**RPS6 40S ribosomal protein S6, Chlorocebus sabaeus**

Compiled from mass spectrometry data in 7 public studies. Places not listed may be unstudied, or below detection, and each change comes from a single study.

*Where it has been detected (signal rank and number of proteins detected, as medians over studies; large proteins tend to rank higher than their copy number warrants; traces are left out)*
* COS-7 cells  no. 60 of 7900 (1 study)
* Vero E6 cells (Chlorocebus sabaeus with Severe acute respiratory syndrome coronavirus 2)  no. 330 of 2900 (6 studies, 230 to 780)
* Vero E6 cells  no. 540 of 5100 (2 studies, 200 to 880)